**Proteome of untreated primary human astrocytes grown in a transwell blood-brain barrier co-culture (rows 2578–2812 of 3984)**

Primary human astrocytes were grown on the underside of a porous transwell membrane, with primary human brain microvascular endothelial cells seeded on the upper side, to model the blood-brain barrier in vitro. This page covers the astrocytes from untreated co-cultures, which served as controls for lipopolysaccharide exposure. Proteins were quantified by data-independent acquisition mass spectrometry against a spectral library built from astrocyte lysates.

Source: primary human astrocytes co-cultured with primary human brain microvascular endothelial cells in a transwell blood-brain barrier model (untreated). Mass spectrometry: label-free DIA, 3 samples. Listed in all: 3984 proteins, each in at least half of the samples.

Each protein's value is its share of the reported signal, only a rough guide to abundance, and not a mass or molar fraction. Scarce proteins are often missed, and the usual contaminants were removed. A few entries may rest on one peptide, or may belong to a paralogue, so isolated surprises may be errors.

Lysophospholipid acyltransferase 5 (LPCAT3): 41 ppm; Protein KIBRA (WWC1): 41 ppm; Paralemmin-1 (PALM): 41 ppm; GPN-loop GTPase 1 (GPN1): 41 ppm; WASH complex subunit 4 (WASHC4): 41 ppm; UDP-N-acetylhexosamine pyrophosphorylase-like protein 1 (UAP1L1): 40 ppm; F-box-like/WD repeat-containing protein TBL1XR1 (TBL1XR1): 40 ppm; Splicing factor 3B subunit 6 (SF3B6): 40 ppm; Protein scribble homolog (SCRIB): 40 ppm; Oxysterol-binding protein-related protein 3 (OSBPL3): 40 ppm; Secretory carrier-associated membrane protein 3 (SCAMP3): 40 ppm; ADP-ribosyl cyclase/cyclic ADP-ribose hydrolase 2 (BST1): 40 ppm; Ribosome biogenesis protein WDR12 (WDR12): 40 ppm; Dual specificity protein phosphatase 23 (DUSP23): 40 ppm; Small ribosomal subunit protein uS9m (MRPS9): 40 ppm; Protein tyrosine phosphatase type IVA 1 (PTP4A1): 40 ppm; BCAS3 microtubule associated cell migration factor (BCAS3): 40 ppm; WD40 repeat-containing protein SMU1 (SMU1): 40 ppm; Cullin-1 (CUL1): 40 ppm; E3 ubiquitin-protein ligase TRIM21 (TRIM21): 40 ppm.
Molybdopterin synthase sulfur carrier subunit (MOCS2): 40 ppm; Ras-associated and pleckstrin homology domains-containing protein 1 (RAPH1): 40 ppm; FAST kinase domain-containing protein 2, mitochondrial (FASTKD2): 40 ppm; Charged multivesicular body protein 2a (CHMP2A): 40 ppm; TSC22 domain family protein 2 (TSC22D2): 40 ppm; Asparaginyl-tRNA synthetase (NARS2): 40 ppm; Activator of basal transcription 1 (ABT1): 40 ppm; Monocarboxylate transporter 1 (SLC16A1): 40 ppm; Charged multivesicular body protein 7 (CHMP7): 40 ppm; Set1/Ash2 histone methyltransferase complex subunit ASH2 (ASH2L): 40 ppm; Phosducin-like protein 3 (PDCL3): 40 ppm; 5'-deoxynucleotidase HDDC2 (HDDC2): 40 ppm; Cyclin-Y-like protein 1 (CCNYL1): 40 ppm; Active breakpoint cluster region-related protein (ABR): 40 ppm; Translational activator of cytochrome c oxidase 1 (TACO1): 40 ppm; ADP-ribosylation factor-like protein 6-interacting protein 6 (ARL6IP6): 40 ppm; Ubiquilin-4 (UBQLN4): 40 ppm; Protein THEM6 (THEM6): 40 ppm; Carnitine O-acetyltransferase (CRAT): 40 ppm; Dynamin-binding protein (DNMBP): 40 ppm.
Vacuolar protein sorting-associated protein 26C (VPS26C): 40 ppm; WD repeat-containing protein 5 (WDR5): 40 ppm; Interferon regulatory factor 3 (IRF3): 40 ppm; Epsin-1 (EPN1): 39 ppm; CKLF-like MARVEL transmembrane domain-containing protein 3 (CMTM3): 39 ppm; Protein transport protein Sec23B (SEC23B): 39 ppm; Tyrosine--tRNA ligase, mitochondrial (YARS2): 39 ppm; E3 ubiquitin-protein ligase ARIH1 (ARIH1): 39 ppm; Cytosolic Fe-S cluster assembly factor NUBP1 (NUBP1): 39 ppm; Protein cholesin (CHLSN): 39 ppm; Bifunctional 3'-phosphoadenosine 5'-phosphosulfate synthase 1 (PAPSS1): 39 ppm; 1-phosphatidylinositol 4,5-bisphosphate phosphodiesterase delta-1 (PLCD1): 39 ppm; Large ribosomal subunit protein mL46 (MRPL46): 39 ppm; Striatin (STRN): 39 ppm; Protein O-glucosyltransferase 1 (POGLUT1): 39 ppm; Protein transport protein Sec24B (SEC24B): 39 ppm; TraB domain-containing protein (TRABD): 39 ppm; Guanine nucleotide-binding protein-like 3 (GNL3): 39 ppm; Reactive oxygen species modulator 1 (ROMO1): 39 ppm; Zinc finger Ran-binding domain-containing protein 2 (ZRANB2): 39 ppm.
Proteasome activator complex subunit 4 (PSME4): 39 ppm; Cytochrome b-c1 complex subunit 7 (UQCRB): 39 ppm; 60S ribosome subunit biogenesis protein NIP7 homolog (NIP7): 39 ppm; CDK5 regulatory subunit-associated protein 3 (CDK5RAP3): 39 ppm; Thioredoxin reductase-like selenoprotein T (SELENOT): 39 ppm; Syncoilin (SYNC): 39 ppm; Solute carrier family 2, facilitated glucose transporter member 6 (SLC2A6): 39 ppm; Prostaglandin E synthase 2 (PTGES2): 39 ppm; rRNA methyltransferase 3, mitochondrial (MRM3): 39 ppm; RNA-binding protein 24 (RBM24/RBM38): 39 ppm; Disintegrin and metalloproteinase domain-containing protein 17 (ADAM17): 39 ppm; Prenylcysteine oxidase 1-like (PCYOX1L): 39 ppm; Synaptojanin-2 (SYNJ2): 39 ppm; Lysophospholipase-like protein 1 (LYPLAL1): 39 ppm; Cell death regulator Aven (AVEN): 39 ppm; Carboxypeptidase A4 (CPA4): 39 ppm; Apolipoprotein E (APOE): 39 ppm; Glutaminyl-peptide cyclotransferase-like protein (QPCTL): 39 ppm; Vacuolar protein sorting-associated protein 18 homolog (VPS18): 39 ppm; m7GpppX diphosphatase (DCPS): 39 ppm.
PDZ domain-containing protein GIPC1 (GIPC1): 39 ppm; Anaphase-promoting complex subunit 4 (ANAPC4): 38 ppm; Elongation factor-like GTPase 1 (EFL1): 38 ppm; Putative ATP-dependent RNA helicase DHX57 (DHX57): 38 ppm; Negative elongation factor B (NELFB): 38 ppm; Ubiquinol-cytochrome c reductase complex assembly factor 2 (UQCC2): 38 ppm; Ribosomal protein uL30-like (RPL7L1): 38 ppm; E3 ubiquitin-protein ligase MARCHF5 (MARCHF5): 38 ppm; B-cell lymphoma/leukemia 10 (BCL10): 38 ppm; RNA-binding protein Musashi homolog 2 (MSI2): 38 ppm; Protein XRP2 (RP2): 38 ppm; Large ribosomal subunit protein bL9m (MRPL9): 38 ppm; Ubiquitin-associated and SH3 domain-containing protein A (UBASH3A): 38 ppm; Golgi integral membrane protein 4 (GOLIM4): 38 ppm; Choline transporter-like protein 2 (SLC44A2): 38 ppm; Cleavage and polyadenylation specificity factor subunit 1 (CPSF1): 38 ppm; Developmentally-regulated GTP-binding protein 2 (DRG2): 38 ppm; Nuclear pore glycoprotein p62 (NUP62): 38 ppm; ATP-dependent RNA helicase DDX18 (DDX18): 38 ppm; Protein NipSnap homolog 3A (NIPSNAP3A): 38 ppm.
Transcriptional regulator protein Pur-beta (PURB): 38 ppm; Liprin-alpha-1 (PPFIA1): 38 ppm; Torsin-1B (TOR1B): 38 ppm; 3-ketodihydrosphingosine reductase (KDSR): 38 ppm; Unconventional myosin-Ie (MYO1E): 38 ppm; ATP-dependent DNA/RNA helicase DHX36 (DHX36): 38 ppm; 45 kDa calcium-binding protein (SDF4): 38 ppm; GDP-fucose protein O-fucosyltransferase 4 (FUT11): 38 ppm; Mitochondrial import inner membrane translocase subunit TIM14 (DNAJC19): 38 ppm; Protein bicaudal D homolog 2 (BICD2): 38 ppm; Transcriptional coactivator YAP1 (YAP1): 38 ppm; Armadillo repeat-containing protein 5 (ARMC5): 38 ppm; Splicing factor 3B subunit 5 (SF3B5): 38 ppm; Raftlin (RFTN1): 38 ppm; Late secretory pathway protein AVL9 homolog (AVL9): 38 ppm; Structural maintenance of chromosomes protein 1A (SMC1A): 38 ppm; Cyclin-dependent kinase 9 (CDK9): 38 ppm; Nucleobindin-2 (NUCB2): 37 ppm; Beta-1,4-galactosyltransferase 1 (B4GALT1): 37 ppm; Matrix-remodeling-associated protein 7 (MXRA7): 37 ppm.
Protein PAXX (PAXX): 37 ppm; Gamma-aminobutyric acid receptor-associated protein-like 2 (GABARAPL2): 37 ppm; Uroporphyrinogen-III synthase (Mgu): 37 ppm; Trans-3-hydroxy-L-proline dehydratase (L3HYPDH): 37 ppm; Selenoprotein M (SELENOM): 37 ppm; Trafficking protein particle complex subunit 5 (TRAPPC5): 37 ppm; Presenilin-1 (PSEN1): 37 ppm; Ankyrin-3 (ANK3): 37 ppm; Diablo IAP-binding mitochondrial protein (DIABLO): 37 ppm; WD repeat domain phosphoinositide-interacting protein 2 (WIPI2): 37 ppm; Calcium-transporting ATPase type 2C member 1 (ATP2C1): 37 ppm; Cullin-3 (CUL3): 37 ppm; Ribonuclease P protein subunit p25-like protein (RPP25L): 37 ppm; Pyridoxal kinase (PDXK): 37 ppm; Alpha-ketoglutarate-dependent dioxygenase FTO (FTO): 37 ppm; Cytohesin-2 (CYTH2): 37 ppm; Polypeptide N-acetylgalactosaminyltransferase 1 (GALNT1): 37 ppm; Protein Churchill (CHURC1): 37 ppm; Erbin (ERBIN): 37 ppm; BRISC and BRCA1-A complex member 2 (BABAM2): 37 ppm.
Ras-related protein Rab-3B (RAB3B): 37 ppm; Surfeit locus protein 1 (SURF1): 37 ppm; Cytochrome b (MT-CYB): 37 ppm; Choline transporter-like protein 1 (SLC44A1): 37 ppm; ER membrane protein complex subunit 4 (EMC4): 37 ppm; Dipeptidyl peptidase 2 (DPP7): 37 ppm; CD9 antigen (CD9): 37 ppm; Golgi membrane protein 1 (GOLM1): 37 ppm; Heat shock 70 kDa protein 14 (HSPA14): 37 ppm; Neuropilin-2 (NRP2): 37 ppm; Putative protein-lysine deacylase ABHD14B (ABHD14B): 37 ppm; EGF domain-specific O-linked N-acetylglucosamine transferase (EOGT): 37 ppm; Tetratricopeptide repeat protein 38 (TTC38): 37 ppm; ATP-dependent RNA helicase DDX24 (DDX24): 37 ppm; Peroxisomal acyl-coenzyme A oxidase 3 (ACOX3): 36 ppm; Solute carrier family 12 member 2 (SLC12A2): 36 ppm; CBP80/20-dependent translation initiation factor (CTIF): 36 ppm; Phosphatidylglycerophosphatase and protein-tyrosine phosphatase 1 (PTPMT1): 36 ppm; Ras-related GTP-binding protein C (RRAGC/RRAGD): 36 ppm; TBC1 domain family member 5 (TBC1D5): 36 ppm.
Glutaminase liver isoform, mitochondrial (GLS2): 36 ppm; 2-aminoethanethiol dioxygenase (ADO): 36 ppm; Galactokinase (GALK1): 36 ppm; Catalase (CAT): 36 ppm; Replication factor C subunit 2 (RFC2): 36 ppm; Zinc phosphodiesterase ELAC protein 2 (ELAC2): 36 ppm; Endoplasmic reticulum lectin 1 (ERLEC1): 36 ppm; Small ribosomal subunit protein mS27 (MRPS27): 36 ppm; 2-oxoisovalerate dehydrogenase subunit beta, mitochondrial (BCKDHB): 36 ppm; E3 ubiquitin-protein ligase MGRN1 (MGRN1): 36 ppm; Large ribosomal subunit protein mL55 (MRPL55): 36 ppm; DNA-3-methyladenine glycosylase (MPG): 36 ppm; Adenylosuccinate lyase (ADSL): 36 ppm; StAR-related lipid transfer protein 13 (STARD13): 36 ppm; Isochorismatase domain-containing protein 1 (ISOC1): 36 ppm; Prostaglandin F2 receptor negative regulator (PTGFRN): 36 ppm; Golgi pH regulator A (GPR89A/GPR89B): 36 ppm; Serine/threonine-protein kinase MRCK beta (CDC42BPB): 36 ppm; Protein phosphatase inhibitor 2 (PPP1R2/PPP1R2B): 36 ppm; Large ribosomal subunit protein bL28m (MRPL28): 36 ppm.
NHL repeat-containing protein 2 (NHLRC2): 36 ppm; GTPase-activating protein and VPS9 domain-containing protein 1 (GAPVD1): 36 ppm; Heat shock protein beta-6 (HSPB6): 36 ppm; Pyroglutamyl-peptidase 1 (PGPEP1): 36 ppm; Tripartite motif-containing protein 16 (TRIM16): 36 ppm; Transmembrane protein 115 (TMEM115): 36 ppm; FAS-associated death domain protein (FADD): 36 ppm; Cytoplasmic 60S subunit biogenesis factor ZNF622 (ZNF622): 36 ppm; Transmembrane protein 132A (TMEM132A): 36 ppm; Replication factor C subunit 4 (RFC4): 36 ppm; Serine/threonine-protein kinase 10 (STK10): 35 ppm; Phosphatidylinositol transfer protein alpha isoform (PITPNA): 35 ppm; StAR-related lipid transfer protein 9 (STARD9): 35 ppm; TRAF2 and NCK-interacting protein kinase (TNIK): 35 ppm; Serine protease HTRA2, mitochondrial (HTRA2): 35 ppm; Calcium-binding protein 39-like (CAB39L): 35 ppm; Rho-associated protein kinase 1 (ROCK1): 35 ppm; SPATS2-like protein (SPATS2L): 35 ppm; Pyrroline-5-carboxylate reductase 2 (PYCR2): 35 ppm; ATP-dependent RNA helicase DDX50 (DDX50): 35 ppm.
Protein YIPF4 (YIPF4): 35 ppm; Translation initiation factor eIF2B subunit alpha (EIF2B1): 35 ppm; Protein HGH1 homolog (HGH1): 35 ppm; Pachytene checkpoint protein 2 homolog (TRIP13): 35 ppm; Uncharacterized protein C1orf122 (C1orf122): 35 ppm; Golgi SNAP receptor complex member 2 (GOSR2): 35 ppm; Growth factor receptor-bound protein 10 (GRB10): 35 ppm; Putative DENN domain-containing protein 10 B (DENND10P1/DENND10): 35 ppm; Tyrosine-protein phosphatase non-receptor type 23 (PTPN23): 35 ppm; RING finger protein 214 (RNF214): 35 ppm; Retinal rod rhodopsin-sensitive cGMP 3',5'-cyclic phosphodiesterase subunit delta (PDE6D): 35 ppm; Attractin (ATRN): 35 ppm; Nuclear pore membrane glycoprotein 210 (NUP210): 35 ppm; 4-aminobutyrate aminotransferase, mitochondrial (ABAT): 35 ppm; Tubulin-specific chaperone D (TBCD): 35 ppm; Rho guanine nucleotide exchange factor 12 (ARHGEF12): 35 ppm; Protein transport protein Sec24A (SEC24A): 35 ppm; Protein transport protein Sec16A (SEC16A): 35 ppm; Exosome complex component RRP4 (EXOSC2): 35 ppm; E3 ubiquitin-protein ligase makorin-2 (MKRN2): 35 ppm.
Sorbin and SH3 domain-containing protein 2 (SORBS2): 35 ppm; RWD domain-containing protein 4 (RWDD4): 35 ppm; Kanadaptin (SLC4A1AP): 35 ppm; Cysteine protease ATG4B (ATG4B): 35 ppm; E3 ubiquitin-protein ligase TRIM56 (TRIM56): 35 ppm; U3 small nucleolar RNA-associated protein 15 homolog (UTP15): 35 ppm; Rab11 family-interacting protein 1 (RAB11FIP1): 35 ppm; Coiled-coil domain-containing protein 43 (CCDC43): 35 ppm; Peroxisomal biogenesis factor 3 (PEX3): 35 ppm; Complex III assembly factor LYRM7 (LYRM7): 35 ppm; E3 ubiquitin-protein ligase Midline-1 (MID1): 35 ppm; DNA-directed RNA polymerase II subunit RPB9 (POLR2I): 35 ppm; S-adenosylhomocysteine hydrolase-like protein 1 (AHCYL1): 35 ppm; Ubiquitin-associated and SH3 domain-containing protein B (UBASH3B): 35 ppm; YLP motif-containing protein 1 (YLPM1): 34 ppm.